**Bacteroides thetaiotaomicron BT_1555, 2-nitropropane dioxygenase-like dioxygenase [Q8A7G9]**

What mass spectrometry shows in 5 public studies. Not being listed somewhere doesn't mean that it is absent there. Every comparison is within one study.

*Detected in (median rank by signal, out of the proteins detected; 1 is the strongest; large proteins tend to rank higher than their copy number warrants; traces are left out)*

  cultured cells (Bacteroides thetaiotaomicron with Agathobacter rectalis)	no. 630 of 2000 (1 study)
  cultured cells	no. 680 of 1900 (4 studies, 610 to 1100)

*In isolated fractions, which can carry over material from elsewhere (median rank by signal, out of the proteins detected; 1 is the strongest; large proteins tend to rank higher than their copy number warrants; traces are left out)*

  cultured cells, membranes	no. 960 of 3200 (1 study)

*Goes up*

  egg-white protein vs glucose as sole carbon source — Bacteroides thetaiotaomicron VPI-5482 cultures in minimal medium — 1.6x (n=3)
  BT1221 (G6PDH) deletion vs wild type — whole cells of Bacteroides thetaiotaomicron VPI-5482 — 5.8x (n=6)
  rokA (glucokinase) deletion vs wild type — whole cells of Bacteroides thetaiotaomicron VPI-5482 — 4.3x (n=5)
  rokA deletion in ppGpp0 background vs ppGpp0 alone — whole cells of Bacteroides thetaiotaomicron VPI-5482 — 3.6x (n=6)